GM3 18:1;O2/20:0

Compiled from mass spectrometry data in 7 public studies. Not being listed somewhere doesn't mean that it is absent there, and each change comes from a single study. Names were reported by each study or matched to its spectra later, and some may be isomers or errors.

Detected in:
- blood plasma (Mus musculus); 3 studies
- blood plasma (Homo sapiens); 2 studies
- HT-1080 cells (Homo sapiens); 1 study
- heart (Mus musculus); 1 study
- heart ventricle (Mus musculus); 1 study

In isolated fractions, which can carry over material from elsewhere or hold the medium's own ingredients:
- kidney cortex, mitochondria (Rattus norvegicus); 1 study

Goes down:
- caPI3K transgene (homozygous) vs non-transgenic, females [ventricles of approximately 20-week-old female FVB/N mice]: 1.5-fold (n=12)